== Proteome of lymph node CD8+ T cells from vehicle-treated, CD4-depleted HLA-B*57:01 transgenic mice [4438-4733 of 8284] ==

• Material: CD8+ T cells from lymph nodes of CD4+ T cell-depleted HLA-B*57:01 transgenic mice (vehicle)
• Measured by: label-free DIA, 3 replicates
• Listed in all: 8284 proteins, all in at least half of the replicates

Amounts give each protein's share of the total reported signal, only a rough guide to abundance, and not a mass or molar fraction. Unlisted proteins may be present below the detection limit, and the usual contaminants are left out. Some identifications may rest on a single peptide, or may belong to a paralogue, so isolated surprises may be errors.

Kyat3 (Kynurenine--oxoglutarate transaminase 3) [Q71RI9]: 9.5 ppm; Q8C5K5 (Uncharacterized protein CXorf38 homolog): 9.5 ppm; Golga4 (Golgin subfamily A member 4) [Q91VW5]: 9.5 ppm; Scyl2 (SCY1-like protein 2) [Q8CFE4]: 9.5 ppm; Crbn (Protein cereblon) [Q8C7D2]: 9.5 ppm; Fbxl20 (F-box/LRR-repeat protein 20) [Q9CZV8]: 9.5 ppm; Rsl24d1 (Probable ribosome biogenesis protein RLP24) [Q99L28]: 9.5 ppm; Enpp4 (Bis(5'-adenosyl)-triphosphatase enpp4) [Q8BTJ4]: 9.5 ppm; Pold4 (DNA polymerase delta subunit 4) [Q9CWP8]: 9.5 ppm; Cog7 (Conserved oligomeric Golgi complex subunit 7) [Q3UM29]: 9.5 ppm.
Rabep1 (Rab GTPase-binding effector protein 1) [O35551]: 9.5 ppm; Pola1 (DNA polymerase alpha catalytic subunit) [P33609]: 9.5 ppm; Arfrp1 (ADP-ribosylation factor-related protein 1) [Q8BXL7]: 9.5 ppm; Neu1 (Sialidase-1) [O35657]: 9.5 ppm; Mettl2 (tRNA N(3)-cytidine methyltransferase METTL2) [Q8BMK1]: 9.4 ppm; Pdzd8 (PDZ domain-containing protein 8) [B9EJ80]: 9.4 ppm; Dusp28 (Dual specificity phosphatase 28) [Q8BTR5]: 9.4 ppm; Akr1b8 (Aldose reductase-related protein 2) [P45377]: 9.4 ppm; Itpkc (Inositol-trisphosphate 3-kinase C) [Q7TS72]: 9.4 ppm; Sh3glb1 (Endophilin-B1) [Q9JK48]: 9.4 ppm.
Ints2 (Integrator complex subunit 2) [Q80UK8]: 9.4 ppm; Znrd2 (Protein ZNRD2) [P56873]: 9.4 ppm; Gpr183 (G-protein coupled receptor 183) [Q3U6B2]: 9.4 ppm; Dtd2 (D-aminoacyl-tRNA deacylase 2) [Q8BHA3]: 9.4 ppm; Rptor (Regulatory-associated protein of mTOR) [Q8K4Q0]: 9.3 ppm; Il7r (Interleukin-7 receptor subunit alpha) [P16872]: 9.3 ppm; Ikzf2 (Zinc finger protein Helios) [P81183]: 9.3 ppm; Arfgef1 (Brefeldin A-inhibited guanine nucleotide-exchange protein 1) [G3X9K3]: 9.3 ppm; Trabd (TraB domain-containing protein) [Q99JY4]: 9.3 ppm; Taf3 (Transcription initiation factor TFIID subunit 3) [Q5HZG4]: 9.3 ppm.
Timeless (Protein timeless homolog) [Q9R1X4]: 9.3 ppm; Ddx55 (ATP-dependent RNA helicase DDX55) [Q6ZPL9]: 9.3 ppm; Spice1 (Spindle and centriole-associated protein 1) [Q8C804]: 9.3 ppm; Stx18 (Syntaxin-18) [Q8VDS8]: 9.3 ppm; Nsun6 (tRNA (cytosine(72)-C(5))-methyltransferase NSUN6) [Q7TS68]: 9.3 ppm; Ehbp1l1 (EH domain-binding protein 1-like protein 1) [Q99MS7]: 9.3 ppm; Rab11fip1 (Rab11 family-interacting protein 1) [Q9D620]: 9.3 ppm; Pon3 (Serum paraoxonase/lactonase 3) [Q62087]: 9.3 ppm; Ssh2 (Protein phosphatase Slingshot homolog 2) [Q5SW75]: 9.3 ppm; Crk (Adapter molecule crk) [Q64010]: 9.3 ppm.
Ncoa6 (Nuclear receptor coactivator 6) [Q9JL19]: 9.3 ppm; Mpeg1 (Macrophage-expressed gene 1 protein) [A1L314]: 9.3 ppm; Comtd1 (Catechol O-methyltransferase domain-containing protein 1) [Q8BIG7]: 9.3 ppm; Mtm1 (Myotubularin) [Q9Z2C5]: 9.3 ppm; Tmem168 (Transmembrane protein 168) [Q91VX9]: 9.3 ppm; Ccdc43 (Coiled-coil domain-containing protein 43) [Q9CR29]: 9.3 ppm; Lipt1 (Lipoyl amidotransferase LIPT1, mitochondrial) [Q8VCM4]: 9.3 ppm; Mrpl28 (Large ribosomal subunit protein bL28m) [Q9D1B9]: 9.2 ppm; Mvd (Diphosphomevalonate decarboxylase) [Q99JF5]: 9.2 ppm; Ubp1 (Upstream-binding protein 1) [Q811S7]: 9.2 ppm.
Hook3 (Protein Hook homolog 3) [Q8BUK6]: 9.2 ppm; Pole4 (DNA polymerase epsilon subunit 4) [Q9CQ36]: 9.2 ppm; Usp36 (Ubiquitin carboxyl-terminal hydrolase 36) [B1AQJ2]: 9.2 ppm; Mynn (Myoneurin) [Q99MD8]: 9.2 ppm; Dph7 (Diphthine methyltransferase) [Q9CYU6]: 9.2 ppm; Fbxo28 (F-box only protein 28) [Q8BIG4]: 9.2 ppm; Pigx (GPI alpha-1,4-mannosyltransferase I, stabilizing subunit) [Q99LV7]: 9.2 ppm; Rad54b (DNA repair and recombination protein RAD54B) [Q6PFE3]: 9.2 ppm, detected in 2 of 3; Extl3 (Exostosin-like 3) [Q9WVL6]: 9.2 ppm; Ell (RNA polymerase II elongation factor ELL) [O08856]: 9.2 ppm.
Trim3 (Tripartite motif-containing protein 3) [Q9R1R2]: 9.2 ppm; Brpf3 (Bromodomain and PHD finger-containing protein 3) [B2KF05]: 9.1 ppm; Znf48 (Zinc finger protein 48) [Q3US17]: 9.1 ppm; Endod1 (Endonuclease domain-containing 1 protein) [Q8C522]: 9.1 ppm; Rpa3 (Replication protein A 14 kDa subunit) [Q9CQ71]: 9.1 ppm; Lin9 (Protein lin-9 homolog) [Q8C735]: 9.1 ppm; Fry (Protein furry homolog) [E9Q8I9]: 9.1 ppm; Chuk (Inhibitor of nuclear factor kappa-B kinase subunit alpha) [Q60680]: 9.1 ppm; Znhit6 (Box C/D snoRNA protein 1) [Q3UFB2]: 9.1 ppm; Rnf25 (E3 ubiquitin-protein ligase RNF25) [Q9QZR0]: 9.1 ppm.
Aim2 (Interferon-inducible protein AIM2) [Q91VJ1]: 9.1 ppm; Vti1a (Vesicle transport through interaction with t-SNAREs homolog 1A) [O89116]: 9.1 ppm; Poc1a (POC1 centriolar protein homolog A) [Q8JZX3]: 9.1 ppm; Terf1 (Telomeric repeat-binding factor 1) [P70371]: 9.1 ppm; Txndc15 (Thioredoxin domain-containing protein 15) [Q6P6J9]: 9.1 ppm; Serpinc1 (Antithrombin-III) [P32261]: 9 ppm; Mrpl40 (Large ribosomal subunit protein mL40) [Q9Z2Q5]: 9 ppm; Relb (Transcription factor RelB) [Q04863]: 9 ppm; Rasa4 (Ras GTPase-activating protein 4) [Q6PFQ7]: 9 ppm; Lrif1 (Ligand-dependent nuclear receptor-interacting factor 1) [Q8CDD9]: 9 ppm.
Itpk1 (Inositol-tetrakisphosphate 1-kinase) [Q8BYN3]: 9 ppm; Armc7 (Armadillo repeat-containing protein 7) [Q3UJZ3]: 9 ppm; Tor1a (Torsin-1A) [Q9ER39]: 9 ppm; Zdhhc3 (Palmitoyltransferase ZDHHC3) [Q8R173]: 9 ppm; Abca7 (ATP-binding cassette sub-family A member 7) [Q91V24]: 9 ppm; Tnrc6b (Trinucleotide repeat-containing gene 6B protein) [Q8BKI2]: 9 ppm; Bag4 (BAG family molecular chaperone regulator 4) [Q8CI61]: 9 ppm; Sde2 (Splicing regulator SDE2) [Q8K1J5]: 9 ppm; Adam9 (Disintegrin and metalloproteinase domain-containing protein 9) [Q61072]: 9 ppm; Crebrf (CREB3 regulatory factor) [Q8CDG5]: 9 ppm.
Nepro (Nucleolus and neural progenitor protein) [Q8R2U2]: 9 ppm; Nab1 (NGFI-A-binding protein 1) [Q61122]: 9 ppm; Gucy2c (Guanylyl cyclase C) [Q3UWA6]: 9 ppm; Mipep (Mitochondrial intermediate peptidase) [A6H611]: 9 ppm; Ing4 (Inhibitor of growth protein 4) [Q8C0D7]: 9 ppm; Katna1 (Katanin p60 ATPase-containing subunit A1) [Q9WV86]: 9 ppm; Slc25a15 (Mitochondrial ornithine transporter 1) [Q9WVD5]: 9 ppm; Tnfrsf13c (Tumor necrosis factor receptor superfamily member 13C) [Q9D8D0]: 9 ppm; Ttc33 (Tetratricopeptide repeat protein 33) [Q9D6K7]: 8.9 ppm; Scn8a (Sodium channel protein type 8 subunit alpha) [Q9WTU3]: 8.9 ppm.
Chil3 (Chitinase-like protein 3) [O35744]: 8.9 ppm; Mettl17 (Ribosome assembly protein METTL17, mitochondrial) [Q3U2U7]: 8.9 ppm; Zfx (Zinc finger X-chromosomal protein) [P17012]: 8.9 ppm; Nrbp1 (Nuclear receptor-binding protein) [Q99J45]: 8.9 ppm; Fundc1 (FUN14 domain-containing protein 1) [Q9DB70]: 8.9 ppm; Junb (Transcription factor JunB) [P09450]: 8.9 ppm; Itga4 (Integrin alpha-4) [Q00651]: 8.9 ppm; Agfg2 (Arf-GAP domain and FG repeat-containing protein 2) [Q80WC7]: 8.9 ppm; Dennd10 (DENN domain-containing protein 10) [Q9D8N2]: 8.9 ppm; Eea1 (Early endosome antigen 1) [Q8BL66]: 8.9 ppm.
Med21 (Mediator of RNA polymerase II transcription subunit 21) [Q9CQ39]: 8.9 ppm; Tigar (Fructose-2,6-bisphosphatase TIGAR) [Q8BZA9]: 8.9 ppm; Plscr3 (Phospholipid scramblase 3) [Q9JIZ9]: 8.9 ppm; Opa3 (Optic atrophy 3 protein homolog) [Q505D7]: 8.9 ppm; Pip5k1a (Phosphatidylinositol 4-phosphate 5-kinase type-1 alpha) [P70182]: 8.9 ppm; Mlst8 (Target of rapamycin complex subunit LST8) [Q9DCJ1]: 8.9 ppm; Bet1 (BET1 homolog) [O35623]: 8.9 ppm; Dym (Dymeclin) [Q8CHY3]: 8.9 ppm; Stk25 (Serine/threonine-protein kinase 25) [Q9Z2W1]: 8.8 ppm; Tmem186 (Transmembrane protein 186) [Q9CR76]: 8.8 ppm.
Gcc2 (GRIP and coiled-coil domain-containing protein 2) [Q8CHG3]: 8.8 ppm; Synrg (Synergin gamma) [Q5SV85]: 8.8 ppm; Tmem123 (Porimin) [Q91Z22]: 8.8 ppm; Golga2 (Golgin subfamily A member 2) [Q921M4]: 8.8 ppm; Tia1 (Cytotoxic granule associated RNA binding protein TIA1) [P52912]: 8.8 ppm; Srpk2 (SRSF protein kinase 2) [O54781]: 8.8 ppm; Mtg1 (Mitochondrial ribosome-associated GTPase 1) [Q8R2R6]: 8.8 ppm; Cdkn1b (Cyclin-dependent kinase inhibitor 1B) [P46414]: 8.8 ppm; Pdcd2 (Programmed cell death protein 2) [P46718]: 8.8 ppm; Tmem147 (BOS complex subunit TMEM147) [Q9CQG6]: 8.8 ppm.
Siae (Sialate O-acetylesterase) [P70665]: 8.8 ppm; Ythdf3 (YTH domain-containing family protein 3) [Q8BYK6]: 8.8 ppm; Setdb1 (Histone-lysine N-methyltransferase SETDB1) [O88974]: 8.8 ppm; Tor3a (Torsin-3A) [Q9ER38]: 8.8 ppm; Wdhd1 (WD repeat and HMG-box DNA-binding protein 1) [P59328]: 8.8 ppm; Mfn1 (Mitofusin-1) [Q811U4]: 8.8 ppm; Srgap2 (SLIT-ROBO Rho GTPase-activating protein 2) [Q91Z67]: 8.8 ppm; Rps29 (Small ribosomal subunit protein uS14) [P62274]: 8.8 ppm; Lrrc1 (Leucine-rich repeat-containing protein 1) [Q80VQ1]: 8.8 ppm; Ano6 (Anoctamin-6) [Q6P9J9]: 8.8 ppm.
Supt20h (Transcription factor SPT20 homolog) [Q7TT00]: 8.8 ppm; Smim19 (Small integral membrane protein 19) [Q80ZU4]: 8.8 ppm, detected in 2 of 3; Pou2f1 (POU domain, class 2, transcription factor 1) [P25425]: 8.8 ppm; Pet117 (Protein PET117 homolog, mitochondrial) [P0DJF2]: 8.7 ppm; Fbrs (Probable fibrosin-1) [Q8R089]: 8.7 ppm; Abhd17b (Alpha/beta hydrolase domain-containing protein 17B) [Q7M759]: 8.7 ppm; Mpg (DNA-3-methyladenine glycosylase) [Q04841]: 8.7 ppm; Kbtbd2 (Kelch repeat and BTB domain-containing protein 2) [G3X9X1]: 8.7 ppm; Gpalpp1 (GPALPP motifs-containing protein 1) [Q69ZC8]: 8.7 ppm; Trappc14 (Trafficking protein particle complex subunit 14) [Q3UTZ3]: 8.7 ppm.
Pgap1 (GPI inositol-deacylase) [Q3UUQ7]: 8.7 ppm; Fbxo3 (F-box only protein 3) [Q9DC63]: 8.7 ppm; Bad (Bcl2-associated agonist of cell death) [Q61337]: 8.7 ppm; Zbtb1 (Zinc finger and BTB domain-containing protein 1) [Q91VL9]: 8.7 ppm; FRRS1 (Ferric-chelate reductase 1) [Q8K385]: 8.7 ppm; Golga7 (Golgin subfamily A member 7) [Q91W53]: 8.7 ppm; Slc30a1 (Proton-coupled zinc antiporter SLC30A1) [Q60738]: 8.7 ppm; Galnt4 (Polypeptide N-acetylgalactosaminyltransferase 4) [O08832]: 8.7 ppm; Cdk5 (Cyclin-dependent kinase 5) [P49615]: 8.7 ppm; Lad1 (Ladinin-1) [P57016]: 8.6 ppm.
Trim25 (E3 ubiquitin/ISG15 ligase TRIM25) [Q61510]: 8.6 ppm; Klc2 (Kinesin light chain 2) [O88448]: 8.6 ppm; Ube2f (NEDD8-conjugating enzyme UBE2F) [Q9CY34]: 8.6 ppm; Scaf1 (Splicing factor, arginine/serine-rich 19) [Q5U4C3]: 8.6 ppm; Q9D7E4 (UPF0449 protein C19orf25 homolog): 8.6 ppm; Clic4 (Chloride intracellular channel protein 4) [Q9QYB1]: 8.6 ppm; Lef1 (Lymphoid enhancer-binding factor 1) [P27782]: 8.6 ppm; Kdm7a (Lysine-specific demethylase 7A) [Q3UWM4]: 8.6 ppm; Tmem71 (Transmembrane protein 71) [Q149F5]: 8.6 ppm; Zmym4 (Zinc finger MYM-type protein 4) [A2A791]: 8.6 ppm.
Ddhd2 (Triacylglycerol hydrolase DDHD2) [Q80Y98]: 8.6 ppm; Smg6 (Telomerase-binding protein EST1A) [P61406]: 8.6 ppm; Lman2l (VIP36-like protein) [P59481]: 8.6 ppm; Map7d1 (MAP7 domain-containing protein 1) [A2AJI0]: 8.6 ppm; Cyp51a1 (Lanosterol 14-alpha demethylase) [Q8K0C4]: 8.6 ppm; Fpgt (Fucose-1-phosphate guanylyltransferase) [G5E8F4]: 8.6 ppm; Nlrc3 (Protein NLRC3) [Q5DU56]: 8.6 ppm; Uhrf2 (E3 ubiquitin-protein ligase UHRF2) [Q7TMI3]: 8.6 ppm; Sco2 (Protein SCO2 homolog, mitochondrial) [Q8VCL2]: 8.6 ppm; Lpp (Lipoma-preferred partner homolog) [Q8BFW7]: 8.6 ppm.
Amfr (E3 ubiquitin-protein ligase AMFR) [Q9R049]: 8.6 ppm; Tdrd3 (Tudor domain-containing protein 3) [Q91W18]: 8.6 ppm; Lnx2 (Ligand of Numb protein X 2) [Q91XL2]: 8.6 ppm; Nucb2 (Nucleobindin-2) [P81117]: 8.5 ppm; Terf2ip (Telomeric repeat-binding factor 2-interacting protein 1) [Q91VL8]: 8.5 ppm; Pacs2 (Phosphofurin acidic cluster sorting protein 2) [Q3V3Q7]: 8.5 ppm; Os9 (Protein OS-9) [Q8K2C7]: 8.5 ppm; Trim24 (Transcription intermediary factor 1-alpha) [Q64127]: 8.5 ppm; Itprid2 (Protein ITPRID2) [Q922B9]: 8.5 ppm; Galnt12 (Polypeptide N-acetylgalactosaminyltransferase 12) [Q8BGT9]: 8.5 ppm.
Nadk (NAD kinase) [P58058]: 8.5 ppm; Uck2 (Uridine-cytidine kinase 2) [Q99PM9]: 8.5 ppm; Clu (Clusterin) [Q06890]: 8.5 ppm; Abhd6 (Monoacylglycerol lipase ABHD6) [Q8R2Y0]: 8.5 ppm; Cd22 (B-cell receptor CD22) [P35329]: 8.5 ppm; Gan (Gigaxonin) [Q8CA72]: 8.5 ppm; Lancl2 (LanC-like protein 2) [Q9JJK2]: 8.5 ppm; Des (Desmin) [P31001]: 8.5 ppm; Paip2b (Polyadenylate-binding protein-interacting protein 2B) [Q91W45]: 8.5 ppm; Isca1 (Iron-sulfur cluster assembly 1 homolog, mitochondrial) [Q9D924]: 8.5 ppm.
Sesn3 (Sestrin-3) [Q9CYP7]: 8.5 ppm; Ctla2a (Protein CTLA-2-alpha) [P12399]: 8.5 ppm; Setd1b (Histone-lysine N-methyltransferase SETD1B) [Q8CFT2]: 8.5 ppm; Mrpl4 (Large ribosomal subunit protein uL4m) [Q9DCU6]: 8.5 ppm; Orc3 (Origin recognition complex subunit 3) [Q9JK30]: 8.4 ppm; Brd8 (Bromodomain-containing protein 8) [Q8R3B7]: 8.4 ppm; Wipi2 (WD repeat domain phosphoinositide-interacting protein 2) [Q80W47]: 8.4 ppm; Brwd1 (Bromodomain and WD repeat-containing protein 1) [Q921C3]: 8.4 ppm; Tmem126b (Complex I assembly factor TMEM126B, mitochondrial) [Q9D1R1]: 8.4 ppm; Nagpa (N-acetylglucosamine-1-phosphodiester alpha-N-acetylglucosaminidase) [Q8BJ48]: 8.4 ppm.
Snx14 (Sorting nexin-14) [Q8BHY8]: 8.4 ppm; Mast3 (Microtubule-associated serine/threonine-protein kinase 3) [Q3U214]: 8.4 ppm; Mgat2 (Alpha-1,6-mannosyl-glycoprotein 2-beta-N-acetylglucosaminyltransferase) [Q921V5]: 8.4 ppm; Bicd2 (Protein bicaudal D homolog 2) [Q921C5]: 8.4 ppm; Cers5 (Ceramide synthase 5) [Q9D6K9]: 8.4 ppm; Xylt2 (Xylosyltransferase 2) [Q9EPL0]: 8.4 ppm; Dennd11 (DENN domain-containing protein 11) [Q3UHG7]: 8.4 ppm; C3 (Complement C3) [P01027]: 8.4 ppm; Zfp91 (E3 ubiquitin-protein ligase ZFP91) [Q62511]: 8.4 ppm; Nsdhl (Sterol-4-alpha-carboxylate 3-dehydrogenase, decarboxylating) [Q9R1J0]: 8.4 ppm.
Fastkd2 (FAST kinase domain-containing protein 2, mitochondrial) [Q922E6]: 8.4 ppm; Cand2 (Cullin-associated NEDD8-dissociated protein 2) [Q6ZQ73]: 8.4 ppm; Icos (Inducible T-cell costimulator) [Q9WVS0]: 8.4 ppm; Iscu (Iron-sulfur cluster assembly enzyme ISCU) [Q9D7P6]: 8.4 ppm; Znf8 (Zinc finger protein 8) [Q8BGV5]: 8.4 ppm; Ehhadh (Peroxisomal bifunctional enzyme) [Q9DBM2]: 8.3 ppm; Ncapd2 (Condensin complex subunit 1) [Q8K2Z4]: 8.3 ppm; Chchd1 (Small ribosomal subunit protein mS37) [Q9CQA6]: 8.3 ppm; Il2rb (Interleukin-2 receptor subunit beta) [P16297]: 8.3 ppm; Icam1 (Intercellular adhesion molecule 1) [P13597]: 8.3 ppm.
Capn15 (Calpain-15) [Q9JLG8]: 8.3 ppm; Cox18 (Cytochrome c oxidase assembly protein COX18, mitochondrial) [Q8VC74]: 8.3 ppm; Znf280d (Zinc finger protein 280D) [Q68FE8]: 8.3 ppm; Znf511 (Zinc finger protein 511) [Q6P0X2]: 8.3 ppm; Nop53 (Ribosome biogenesis protein NOP53) [Q8BK35]: 8.3 ppm; Cdc27 (Cell division cycle protein 27 homolog) [A2A6Q5]: 8.3 ppm; Spen (Msx2-interacting protein) [Q62504]: 8.3 ppm; Anapc13 (Anaphase-promoting complex subunit 13) [Q8R034]: 8.3 ppm; Ctdsp1 (Carboxy-terminal domain RNA polymerase II polypeptide A small phosphatase 1) [P58466]: 8.3 ppm; Taf9b (Transcription initiation factor TFIID subunit 9B) [Q6NZA9]: 8.3 ppm.
Med8 (Mediator of RNA polymerase II transcription subunit 8) [Q9D7W5]: 8.3 ppm; Zbtb44 (Zinc finger and BTB domain-containing protein 44) [Q8R0A2]: 8.3 ppm; Gpatch4 (G patch domain-containing protein 4) [Q3TFK5]: 8.3 ppm; Prg2 (Bone marrow proteoglycan) [Q61878]: 8.3 ppm; Gemin5 (Gem-associated protein 5) [Q8BX17]: 8.3 ppm; Nucks1 (Nuclear ubiquitous casein and cyclin-dependent kinase substrate 1) [Q80XU3]: 8.3 ppm; Mrc1 (Macrophage mannose receptor 1) [Q61830]: 8.2 ppm; Eif2ak2 (Interferon-induced, double-stranded RNA-activated protein kinase) [Q03963]: 8.2 ppm; Coq7 (NADPH-dependent 3-demethoxyubiquinone 3-hydroxylase, mitochondrial) [P97478]: 8.2 ppm; Rusf1 (RUS family member 1) [Q91W34]: 8.2 ppm.
Ears2 (Nondiscriminating glutamyl-tRNA synthetase EARS2, mitochondrial) [Q9CXJ1]: 8.2 ppm; Naa16 (N-alpha-acetyltransferase 16, NatA auxiliary subunit) [Q9DBB4]: 8.2 ppm; Xpa (DNA repair protein complementing XP-A cells homolog) [Q64267]: 8.2 ppm; Bclaf3 (BCLAF1 and THRAP3 family member 3) [A2AG58]: 8.2 ppm; D8Ertd738e (Leydig cell tumor 10 kDa protein homolog) [Q8R1F0]: 8.2 ppm; Micos13 (MICOS complex subunit MIC13) [Q8R404]: 8.2 ppm; Tomm40l (Mitochondrial import receptor subunit TOM40B) [Q9CZR3]: 8.2 ppm; Nmral1 (NmrA-like family domain-containing protein 1) [Q8K2T1]: 8.2 ppm; Nxn (Nucleoredoxin) [P97346]: 8.2 ppm; Prodh (Proline dehydrogenase 1, mitochondrial) [Q9WU79]: 8.2 ppm.
Ecd (Protein ecdysoneless homolog) [Q9CS74]: 8.2 ppm; Bbx (HMG box transcription factor BBX) [Q8VBW5]: 8.2 ppm; Clptm1 (Putative lipid scramblase CLPTM1) [Q8VBZ3]: 8.2 ppm; Impa2 (Inositol monophosphatase 2) [Q91UZ5]: 8.2 ppm; Saysd1 (SAYSvFN domain-containing protein 1) [Q8K190]: 8.2 ppm; Bpnt2 (Golgi-resident adenosine 3',5'-bisphosphate 3'-phosphatase) [Q80V26]: 8.2 ppm; Tnk2 (Activated CDC42 kinase 1) [O54967]: 8.2 ppm; Mafg (Transcription factor MafG) [O54790]: 8.2 ppm; Uqcc4 (Ubiquinol-cytochrome c reductase complex assembly factor 4) [Q6RUT7]: 8.1 ppm; Taf1b (TATA box-binding protein-associated factor RNA polymerase I subunit B) [P97358]: 8.1 ppm.
Vkorc1l1 (Vitamin K epoxide reductase complex subunit 1-like protein 1) [Q6TEK5]: 8.1 ppm; Ccdc50 (Coiled-coil domain-containing protein 50) [Q810U5]: 8.1 ppm; Spg11 (Spatacsin) [Q3UHA3]: 8.1 ppm; Ube2o ((E3-independent) E2 ubiquitin-conjugating enzyme UBE2O) [Q6ZPJ3]: 8.1 ppm; Zcrb1 (Zinc finger CCHC-type and RNA-binding motif-containing protein 1) [Q9CZ96]: 8.1 ppm; Lrrc20 (Leucine-rich repeat-containing protein 20) [Q8CI70]: 8.1 ppm; Becn1 (Beclin-1) [O88597]: 8.1 ppm; Nptn (Neuroplastin) [P97300]: 8.1 ppm; Cog6 (Conserved oligomeric Golgi complex subunit 6) [Q8R3I3]: 8.1 ppm; Spryd4 (SPRY domain-containing protein 4) [Q91WK1]: 8.1 ppm.
Trmt10a (tRNA methyltransferase 10 homolog A) [Q8C1Z8]: 8.1 ppm; Dpp8 (Dipeptidyl peptidase 8) [Q80YA7]: 8.1 ppm; Obi1 (ORC ubiquitin ligase 1) [Q8K2Y0]: 8.1 ppm; Ess2 (Splicing factor ESS-2 homolog) [O70279]: 8.1 ppm; Stam (Signal transducing adapter molecule 1) [P70297]: 8.1 ppm; Vps53 (Vacuolar protein sorting-associated protein 53 homolog) [Q8CCB4]: 8.1 ppm; Trim32 (E3 ubiquitin-protein ligase TRIM32) [Q8CH72]: 8.1 ppm; Ing3 (Inhibitor of growth protein 3) [Q8VEK6]: 8.1 ppm; Kdm3a (Lysine-specific demethylase 3A) [Q6PCM1]: 8.1 ppm; Fbxo45 (F-box/SPRY domain-containing protein 1) [Q8K3B1]: 8 ppm.
Klhl9 (Kelch-like protein 9) [Q6ZPT1]: 8 ppm; Klf2 (Krueppel-like factor 2) [Q60843]: 8 ppm; Tfb2m (Dimethyladenosine transferase 2, mitochondrial) [Q3TL26]: 8 ppm; Ndufaf5 (Arginine-hydroxylase NDUFAF5, mitochondrial) [A2APY7]: 8 ppm; Lrrc57 (Leucine-rich repeat-containing protein 57) [Q9D1G5]: 8 ppm; Epc1 (Enhancer of polycomb homolog 1) [Q8C9X6]: 8 ppm.